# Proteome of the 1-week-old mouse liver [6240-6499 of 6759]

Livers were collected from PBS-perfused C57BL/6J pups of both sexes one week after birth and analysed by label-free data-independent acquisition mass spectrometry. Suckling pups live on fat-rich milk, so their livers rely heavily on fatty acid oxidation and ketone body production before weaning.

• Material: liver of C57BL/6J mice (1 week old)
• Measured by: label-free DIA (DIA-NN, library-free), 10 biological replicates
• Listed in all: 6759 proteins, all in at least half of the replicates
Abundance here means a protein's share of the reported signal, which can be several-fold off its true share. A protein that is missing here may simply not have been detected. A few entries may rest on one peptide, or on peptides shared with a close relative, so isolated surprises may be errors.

| Symbol | Protein name | Share (ppm) | Detected in |
| --- | --- | --- | --- |
| Nos1ap | Carboxyl-terminal PDZ ligand of neuronal nitric oxide synthase protein | 2.5 | 9/10 |
| Slc23a2 | Solute carrier family 23 member 2 | 2.5 | 6/10 |
| Frmd4b | FERM domain-containing protein 4B | 2.5 | 10/10 |
| Cyp4f16 | Cytochrome P450 CYP4F16 | 2.5 | 8/10 |
| Fgd4 | FYVE, RhoGEF and PH domain-containing protein 4 | 2.5 | 5/10 |
| Rnf31 | E3 ubiquitin-protein ligase RNF31 | 2.5 | 7/10 |
| Fchsd2 | F-BAR and double SH3 domains protein 2 | 2.5 | 6/10 |
| Igsf1 | Immunoglobulin superfamily member 1 | 2.5 | 5/10 |
| Sdhaf4 | Succinate dehydrogenase assembly factor 4, mitochondrial | 2.5 | 7/10 |
| Pigg | GPI ethanolamine phosphate transferase 2 | 2.5 | 6/10 |
| Atg2a | Autophagy-related protein 2 homolog A | 2.5 | 8/10 |
| Arl6ip4 | ADP-ribosylation factor-like protein 6-interacting protein 4 | 2.5 | 10/10 |
| Slc2a1 | Solute carrier family 2, facilitated glucose transporter member 1 | 2.5 | 9/10 |
| Rrp8 | Ribosomal RNA-processing protein 8 | 2.5 | 9/10 |
| Reck | Reversion-inducing cysteine-rich protein with Kazal motifs | 2.5 | 10/10 |
| Cyth2 | Cytohesin-2 | 2.5 | 5/10 |
| Kin | DNA/RNA-binding protein KIN17 | 2.5 | 9/10 |
| Spc24 | Kinetochore protein Spc24 | 2.5 | 7/10 |
| Ferry3 | FERRY endosomal RAB5 effector complex subunit 3 | 2.5 | 7/10 |
| Dnajc28 | DnaJ homolog subfamily C member 28 | 2.5 | 10/10 |
| Praf2 | PRA1 family protein 2 | 2.5 | 5/10 |
| Mafg | Transcription factor MafG | 2.5 | 5/10 |
| Accs | 1-aminocyclopropane-1-carboxylate synthase-like protein 1 | 2.4 | 8/10 |
| Cd59a | CD59A glycoprotein | 2.4 | 7/10 |
| Nme6 | Nucleoside diphosphate kinase 6 | 2.4 | 10/10 |
| Cldnd1 | Claudin domain-containing protein 1 | 2.4 | 6/10 |
| Pgm2l1 | Glucose 1,6-bisphosphate synthase | 2.4 | 6/10 |
| Alg10b | Dol-P-Glc:Glc(2)Man(9)GlcNAc(2)-PP-Dol alpha-1,2-glucosyltransferase | 2.4 | 5/10 |
| Armcx4 | Armadillo repeat-containing, X-linked 4 | 2.4 | 10/10 |
| Polr1b | DNA-directed RNA polymerase I subunit RPA2 | 2.4 | 7/10 |
| Bcr | Breakpoint cluster region protein | 2.4 | 7/10 |
| Pdss2 | All trans-polyprenyl-diphosphate synthase PDSS2 | 2.4 | 9/10 |
| Mxra8 | Matrix remodeling-associated protein 8 | 2.4 | 6/10 |
| Snx13 | Sorting nexin-13 | 2.4 | 7/10 |
| Agap3 | Arf-GAP with GTPase, ANK repeat and PH domain-containing protein 3 | 2.4 | 10/10 |
| Extl2 | Exostosin-like 2 | 2.4 | 5/10 |
| Sdr42e1 | Short-chain dehydrogenase/reductase family 42E member 1 | 2.4 | 9/10 |
| Recql | ATP-dependent DNA helicase Q1 | 2.4 | 6/10 |
| Hlcs | Biotin--protein ligase | 2.4 | 5/10 |
| Hycc1 | Hyccin | 2.4 | 10/10 |
| Bckdk | Branched-chain alpha-ketoacid dehydrogenase kinase | 2.4 | 6/10 |
| Cd40 | Tumor necrosis factor receptor superfamily member 5 | 2.4 | 10/10 |
| Pltp | Phospholipid transfer protein | 2.4 | 6/10 |
| Gga3 | ADP-ribosylation factor-binding protein GGA3 | 2.4 | 7/10 |
| Klhdc2 | Kelch domain-containing protein 2 | 2.4 | 6/10 |
| Ccnt1 | Cyclin-T1 | 2.4 | 7/10 |
| Itgb2l | Integrin beta-2-like protein | 2.4 | 6/10 |
| Cwf19l2 | CWF19-like protein 2 | 2.4 | 6/10 |
| H2-Q4 | Histocompatibility 2, Q region locus 4 | 2.4 | 7/10 |
| Galnt7 | N-acetylgalactosaminyltransferase 7 | 2.4 | 7/10 |
| Ccnd1 | G1/S-specific cyclin-D1 | 2.4 | 7/10 |
| C2 | Complement C2 | 2.3 | 10/10 |
| Grm1 | Metabotropic glutamate receptor 1 | 2.3 | 6/10 |
| Dhx58 | ATP-dependent RNA helicase DHX58 | 2.3 | 7/10 |
| Arhgap4 | Rho GTPase-activating protein 4 | 2.3 | 10/10 |
| Pgcka1 | PDCD10 and GCKIII kinases-associated protein 1 | 2.3 | 7/10 |
| Polr1f | DNA-directed RNA polymerase I subunit RPA43 | 2.3 | 8/10 |
| Mef2d | Myocyte-specific enhancer factor 2D | 2.3 | 7/10 |
| Tmem63a | Mechanosensitive cation channel TMEM63A | 2.3 | 7/10 |
| Ehbp1 | EH domain-binding protein 1 | 2.3 | 7/10 |
| Ap4e1 | AP-4 complex subunit epsilon-1 | 2.3 | 7/10 |
| Fblim1 | Filamin-binding LIM protein 1 | 2.3 | 7/10 |
| Chek2 | Serine/threonine-protein kinase Chk2 | 2.3 | 9/10 |
| Efemp1 | EGF-containing fibulin-like extracellular matrix protein 1 | 2.3 | 10/10 |
| Prorp | Mitochondrial ribonuclease P catalytic subunit | 2.3 | 8/10 |
| Sec22a | Vesicle-trafficking protein SEC22a | 2.3 | 5/10 |
| Atg2b | Autophagy-related protein 2 homolog B | 2.3 | 7/10 |
| Ebna1bp2 | Probable rRNA-processing protein EBP2 | 2.3 | 5/10 |
| Phf14 | PHD finger protein 14 | 2.3 | 9/10 |
| Ccdc91 | Coiled-coil domain-containing protein 91 | 2.3 | 9/10 |
| Zfyve16 | Zinc finger FYVE domain-containing protein 16 | 2.3 | 5/10 |
| Gle1 | mRNA export factor GLE1 | 2.3 | 7/10 |
| Dock5 | Dedicator of cytokinesis protein 5 | 2.3 | 6/10 |
| Pla2g12a | Group XIIA secretory phospholipase A2 | 2.3 | 6/10 |
| Smarcad1 | SWI/SNF-related matrix-associated actin-dependent regulator of chromatin subfamily A containing DEAD/H box 1 | 2.3 | 7/10 |
| Cln6 | Ceroid-lipofuscinosis, neuronal 6 | 2.3 | 9/10 |
| Prss34 | Mast cell protease-11 | 2.3 | 7/10 |
| Dmtn | Dematin | 2.3 | 5/10 |
| Immp1l | Mitochondrial inner membrane protease subunit 1 | 2.3 | 6/10 |
| Gemin6 | Gem-associated protein 6 | 2.3 | 7/10 |
| Rce1 | CAAX prenyl protease 2 | 2.2 | 6/10 |
| Gnl2 | Nucleolar GTP-binding protein 2 | 2.2 | 6/10 |
| Epha2 | Ephrin type-A receptor 2 | 2.2 | 5/10 |
| Pigb | GPI alpha-1,2-mannosyltransferase 3 | 2.2 | 7/10 |
| Smyd3 | Histone-lysine N-methyltransferase SMYD3 | 2.2 | 6/10 |
| Pigo | GPI ethanolamine phosphate transferase 3, catalytic subunit | 2.2 | 5/10 |
| Znf800 | Zinc finger protein 800 | 2.2 | 8/10 |
| Fam20c | Extracellular serine/threonine protein kinase FAM20C | 2.2 | 8/10 |
| Il2rg | Cytokine receptor common subunit gamma | 2.2 | 5/10 |
| Ppp1r37 | Protein phosphatase 1 regulatory subunit 37 | 2.2 | 7/10 |
| Rabepk | Rab9 effector protein with kelch motifs | 2.2 | 5/10 |
| Fam8a1 | Family with sequence similarity 8, member A1 | 2.2 | 8/10 |
| Sgf29 | SAGA-associated factor 29 | 2.2 | 6/10 |
| Urgcp | Up-regulator of cell proliferation | 2.2 | 9/10 |
| Unk | RING finger protein unkempt homolog | 2.2 | 10/10 |
| Itgax | Integrin alpha-X | 2.2 | 7/10 |
| Ercc3 | General transcription and DNA repair factor IIH helicase/translocase subunit XPB | 2.2 | 7/10 |
| Slc20a2 | Sodium-dependent phosphate transporter 2 | 2.2 | 6/10 |
| Cyp2c66 | Cytochrome P450 2C66 | 2.2 | 6/10 |
| Tut1 | Speckle targeted PIP5K1A-regulated poly(A) polymerase | 2.2 | 10/10 |
| Pih1d1 | PIH1 domain-containing protein 1 | 2.2 | 6/10 |
| Mgat4a | Alpha-1,3-mannosyl-glycoprotein 4-beta-N-acetylglucosaminyltransferase A | 2.2 | 7/10 |
| Ccdc126 | Coiled-coil domain-containing protein 126 | 2.2 | 8/10 |
| Dalrd3 | DALR anticodon-binding domain-containing protein 3 | 2.2 | 5/10 |
| Arsk | Arylsulfatase K | 2.2 | 10/10 |
| Slc22a23 | Solute carrier family 22 member 23 | 2.2 | 5/10 |
| Smg9 | Nonsense-mediated mRNA decay factor SMG9 | 2.2 | 10/10 |
| Vldlr | Very low-density lipoprotein receptor | 2.2 | 5/10 |
| Nol8 | Nucleolar protein 8 | 2.2 | 7/10 |
| Dcp1a | mRNA-decapping enzyme 1A | 2.2 | 9/10 |
| Trim41 | E3 ubiquitin-protein ligase TRIM41 | 2.2 | 9/10 |
| Med4 | Mediator of RNA polymerase II transcription subunit 4 | 2.2 | 5/10 |
| Zfyve27 | Protrudin | 2.2 | 8/10 |
| Slc30a5 | Proton-coupled zinc antiporter SLC30A5 | 2.2 | 5/10 |
| Pi4kb | Phosphatidylinositol 4-kinase beta | 2.2 | 6/10 |
| Art4 | Ecto-ADP-ribosyltransferase 4 | 2.1 | 6/10 |
| Plekhg3 | Pleckstrin homology domain-containing family G member 3 | 2.1 | 10/10 |
| Faim | Fas apoptotic inhibitory molecule 1 | 2.1 | 5/10 |
| Acvr1 | Activin receptor type-1 | 2.1 | 7/10 |
| Homer2 | Homer protein homolog 2 | 2.1 | 7/10 |
| Entpd6 | Ectonucleoside triphosphate diphosphohydrolase 6 | 2.1 | 8/10 |
| Hpgds | Hematopoietic prostaglandin D synthase | 2.1 | 6/10 |
| Cdc27 | Cell division cycle protein 27 homolog | 2.1 | 6/10 |
| Gimap8 | GTPase IMAP family member 8 | 2.1 | 6/10 |
| Upf3b | UPF3 regulator of nonsense transcripts homolog B (yeast) | 2.1 | 5/10 |
| Cmss1 | Protein CMSS1 | 2.1 | 9/10 |
| Setd1a | Histone-lysine N-methyltransferase SETD1A | 2.1 | 6/10 |
| Rasal2 | RAS protein activator-like 2 | 2.1 | 8/10 |
| Fbxl20 | F-box/LRR-repeat protein 20 | 2.1 | 7/10 |
| Btbd1 | BTB/POZ domain-containing protein 1 | 2.1 | 6/10 |
| Ccdc88b | Coiled-coil domain-containing protein 88B | 2.1 | 5/10 |
| Ap4s1 | AP-4 complex subunit sigma-1 | 2.1 | 9/10 |
| Fam120b | Constitutive coactivator of peroxisome proliferator-activated receptor gamma | 2.1 | 6/10 |
| Chd8 | Chromodomain-helicase-DNA-binding protein 8 | 2.1 | 6/10 |
| Ccm2 | Cerebral cavernous malformations protein 2 homolog | 2.1 | 7/10 |
| Sybu | Syntabulin | 2.1 | 5/10 |
| Med14 | Mediator of RNA polymerase II transcription subunit 14 | 2.1 | 7/10 |
| Reps2 | RalBP1-associated Eps domain-containing protein 2 | 2 | 8/10 |
| Pcmtd2 | Protein-L-isoaspartate O-methyltransferase domain-containing protein 2 | 2 | 6/10 |
| Cmc4 | Cx9C motif-containing protein 4 | 2 | 7/10 |
| Enah | Protein enabled homolog | 2 | 5/10 |
| Ankrd49 | Ankyrin repeat domain-containing protein 49 | 2 | 5/10 |
| Custos | Protein CUSTOS | 2 | 6/10 |
| Ncam2 | Neural cell adhesion molecule 2 | 2 | 5/10 |
| Rnf149 | E3 ubiquitin-protein ligase RNF149 | 2 | 7/10 |
| Zfx | Zinc finger X-chromosomal protein | 2 | 6/10 |
| Tmem181a | Transmembrane protein 181A | 2 | 6/10 |
| Fgd2 | FYVE, RhoGEF and PH domain-containing protein 2 | 2 | 5/10 |
| Trak2 | Trafficking protein, kinesin-binding 2 | 2 | 9/10 |
| Slc22a27 | Solute carrier family 22 member 27 | 2 | 5/10 |
| Lect2 | Leukocyte cell-derived chemotaxin-2 | 2 | 8/10 |
| Rilpl1 | RILP-like protein 1 | 2 | 7/10 |
| Plekhf1 | Pleckstrin homology domain-containing family F member 1 | 2 | 5/10 |
| Lyrm7 | Complex III assembly factor LYRM7 | 2 | 5/10 |
| Klhl25 | Kelch-like protein 25 | 2 | 8/10 |
| Pitpnm2 | Membrane-associated phosphatidylinositol transfer protein 2 | 2 | 5/10 |
| Snrk | SNF-related serine/threonine-protein kinase | 2 | 6/10 |
| Gkap1 | G kinase-anchoring protein 1 | 2 | 7/10 |
| Pde4d | 3',5'-cyclic-AMP phosphodiesterase 4D | 1.9 | 8/10 |
| Rnd3 | Rho-related GTP-binding protein RhoE | 1.9 | 7/10 |
| Atf7 | Cyclic AMP-dependent transcription factor ATF-7 | 1.9 | 9/10 |
| Chek1 | Serine/threonine-protein kinase Chk1 | 1.9 | 7/10 |
| 0610012G03Rik | RIKEN cDNA 0610012G03 gene | 1.9 | 5/10 |
| Spout1 | 28S rRNA (uridine-N(3))-methyltransferase | 1.9 | 5/10 |
| Rtkn | Rhotekin | 1.9 | 8/10 |
| Tpd52l1 | Tumor protein D53 | 1.9 | 5/10 |
| Thg1l | Probable tRNA(His) guanylyltransferase | 1.9 | 5/10 |
| Kifbp | KIF-binding protein | 1.9 | 6/10 |
| Dus2 | tRNA-dihydrouridine(20) synthase [NAD(P)+]-like | 1.9 | 10/10 |
| Q8K039 | Uncharacterized protein KIAA1143 homolog | 1.9 | 6/10 |
| Tenm3 | Teneurin-3 | 1.9 | 10/10 |
| Phf6 | PHD finger protein 6 | 1.9 | 5/10 |
| Epn3 | Epsin-3 | 1.9 | 6/10 |
| Maz | Myc-associated zinc finger protein | 1.9 | 7/10 |
| Fam151b | Protein FAM151B | 1.9 | 5/10 |
| Fibp | Acidic fibroblast growth factor intracellular-binding protein | 1.9 | 5/10 |
| Taf12 | Transcription initiation factor TFIID subunit 12 | 1.9 | 6/10 |
| Ptpn21 | Tyrosine-protein phosphatase non-receptor type 21 | 1.9 | 6/10 |
| Mthfr | Methylenetetrahydrofolate reductase (NADPH) | 1.9 | 6/10 |
| Ttc32 | Tetratricopeptide repeat protein 32 | 1.9 | 8/10 |
| RO60 | RNA-binding protein Ro60 | 1.9 | 6/10 |
| Bud13 | BUD13 homolog | 1.9 | 10/10 |
| Tm7sf3 | Transmembrane 7 superfamily member 3 | 1.9 | 6/10 |
| Rnasel | 2-5A-dependent ribonuclease | 1.9 | 5/10 |
| Mau2 | MAU2 chromatid cohesion factor homolog | 1.9 | 5/10 |
| Smg6 | Telomerase-binding protein EST1A | 1.9 | 6/10 |
| Apc | Adenomatous polyposis coli protein | 1.9 | 5/10 |
| Plekha1 | Pleckstrin homology domain-containing family A member 1 | 1.9 | 5/10 |
| Taf10 | Transcription initiation factor TFIID subunit 10 | 1.9 | 9/10 |
| Igf1 | Insulin-like growth factor 1 | 1.8 | 9/10 |
| Ptar1 | Protein prenyltransferase alpha subunit repeat-containing 1 | 1.8 | 5/10 |
| Arhgap24 | Rho GTPase-activating protein 24 | 1.8 | 5/10 |
| Ezh2 | Histone-lysine N-methyltransferase EZH2 | 1.8 | 9/10 |
| Ss18 | Protein SSXT | 1.8 | 7/10 |
| Dennd2b | DENN domain-containing protein 2B | 1.8 | 5/10 |
| Tshz1 | Teashirt homolog 1 | 1.8 | 5/10 |
| Acot11 | Acyl-coenzyme A thioesterase 11 | 1.8 | 5/10 |
| Pou2f1 | POU domain, class 2, transcription factor 1 | 1.8 | 6/10 |
| Micall2 | MICAL-like protein 2 | 1.8 | 6/10 |
| Pja1 | E3 ubiquitin-protein ligase Praja-1 | 1.8 | 7/10 |
| Mlx | Max-like protein X | 1.8 | 6/10 |
| Pcyox1l | Prenylcysteine oxidase 1-like | 1.8 | 6/10 |
| Ap5z1 | AP-5 complex subunit zeta-1 | 1.8 | 8/10 |
| Coro2a | Coronin-2A | 1.8 | 5/10 |
| Fbxo42 | F-box only protein 42 | 1.8 | 8/10 |
| Bscl2 | Seipin | 1.8 | 6/10 |
| Trappc9 | Trafficking protein particle complex subunit 9 | 1.8 | 5/10 |
| Aida | Axin interactor, dorsalization-associated protein | 1.8 | 5/10 |
| Ecd | Protein ecdysoneless homolog | 1.8 | 7/10 |
| Pmf1 | Polyamine-modulated factor 1 | 1.8 | 7/10 |
| Fmnl2 | Formin-like protein 2 | 1.8 | 6/10 |
| Riok1 | Serine/threonine-protein kinase RIO1 | 1.8 | 9/10 |
| Setd2 | Histone-lysine N-methyltransferase SETD2 | 1.8 | 9/10 |
| Aar2 | Protein AAR2 homolog | 1.8 | 9/10 |
| Abcc1 | Multidrug resistance-associated protein 1 | 1.8 | 6/10 |
| Mid1ip1 | Mid1-interacting protein 1 | 1.8 | 7/10 |
| Hdac10 | Polyamine deacetylase HDAC10 | 1.8 | 6/10 |
| Rif1 | Telomere-associated protein RIF1 | 1.7 | 9/10 |
| Cd99l2 | CD99 antigen-like protein 2 | 1.7 | 10/10 |
| Cd14 | Monocyte differentiation antigen CD14 | 1.7 | 5/10 |
| Sp3 | Transcription factor Sp3 | 1.7 | 6/10 |
| Adcy9 | Adenylate cyclase type 9 | 1.7 | 5/10 |
| Rnf25 | E3 ubiquitin-protein ligase RNF25 | 1.7 | 6/10 |
| Med8 | Mediator of RNA polymerase II transcription subunit 8 | 1.7 | 6/10 |
| Patl1 | Protein PAT1 homolog 1 | 1.7 | 5/10 |
| Wdr73 | Integrator complex assembly factor WDR73 | 1.7 | 10/10 |
| Gpc1 | Glypican-1 | 1.7 | 5/10 |
| Usp38 | Ubiquitin carboxyl-terminal hydrolase 38 | 1.7 | 6/10 |
| Kiaa2013 | Uncharacterized protein KIAA2013 | 1.7 | 7/10 |
| Actr8 | Actin-related protein 8 | 1.7 | 6/10 |
| Sash3 | SAM and SH3 domain-containing protein 3 | 1.7 | 6/10 |
| Fuca2 | Plasma alpha-L-fucosidase | 1.7 | 5/10 |
| Primpol | DNA-directed primase/polymerase protein | 1.7 | 7/10 |
| Fntb | Protein farnesyltransferase subunit beta | 1.7 | 5/10 |
| Rint1 | RAD50-interacting protein 1 | 1.7 | 8/10 |
| Ap4b1 | AP-4 complex subunit beta-1 | 1.7 | 7/10 |
| Pdp1 | [Pyruvate dehydrogenase [acetyl-transferring]]-phosphatase 1, mitochondrial | 1.7 | 6/10 |
| Cdc42se2 | CDC42 small effector protein 2 | 1.7 | 8/10 |
| Icmt | Protein-S-isoprenylcysteine O-methyltransferase | 1.7 | 5/10 |
| Coil | Coilin | 1.7 | 5/10 |
| Spg11 | Spatacsin | 1.7 | 6/10 |
| P3h3 | Prolyl 3-hydroxylase 3 | 1.7 | 6/10 |
| Bmal2 | Basic helix-loop-helix ARNT-like protein 2 | 1.7 | 5/10 |
| Wdr20 | WD repeat-containing protein 20 | 1.7 | 6/10 |
| Abca3 | Phospholipid-transporting ATPase ABCA3 | 1.7 | 5/10 |
| Itga2 | Integrin alpha-2 | 1.7 | 5/10 |
| Ercc2 | General transcription and DNA repair factor IIH helicase subunit XPD | 1.7 | 5/10 |
| Gfra2 | GDNF family receptor alpha-2 | 1.7 | 10/10 |
| Gm50478 | Predicted gene, 50478 | 1.7 | 5/10 |
| Usp40 | Ubiquitin carboxyl-terminal hydrolase 40 | 1.7 | 5/10 |
| Ncapg2 | Condensin-2 complex subunit G2 | 1.7 | 6/10 |
| Tlk1 | Serine/threonine-protein kinase tousled-like 1 | 1.7 | 8/10 |
| Dpagt1 | UDP-N-acetylglucosamine--dolichyl-phosphate N-acetylglucosaminephosphotransferase | 1.7 | 7/10 |
| Nfx1 | Transcriptional repressor NF-X1 | 1.7 | 10/10 |
| Syf2 | Pre-mRNA-splicing factor SYF2 | 1.6 | 5/10 |
| Mtmr14 | Phosphatidylinositol-3,5-bisphosphate 3-phosphatase MTMR14 | 1.6 | 6/10 |
| Amy1 | Alpha-amylase 1 | 1.6 | 9/10 |
| Bbx | HMG box transcription factor BBX | 1.6 | 10/10 |
| Mettl15 | 12S rRNA N(4)-cytidine methyltransferase METTL15 | 1.6 | 9/10 |
| Fzd7 | Frizzled-7 | 1.6 | 6/10 |